RIDA, Uncharacterized protein in Cavia porcellus

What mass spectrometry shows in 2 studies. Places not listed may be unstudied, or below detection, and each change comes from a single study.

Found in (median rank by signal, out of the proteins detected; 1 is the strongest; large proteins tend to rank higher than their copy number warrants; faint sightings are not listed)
• retina  #1700 of 6600 (1 study)
• sclera  #1700 of 6100 (1 study)
• choroid  #2000 of 6700 (1 study)

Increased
• aortic constriction plus isoproterenol heart failure vs sham control — left ventricle free wall of guinea pig hearts — 2.5× (n=4)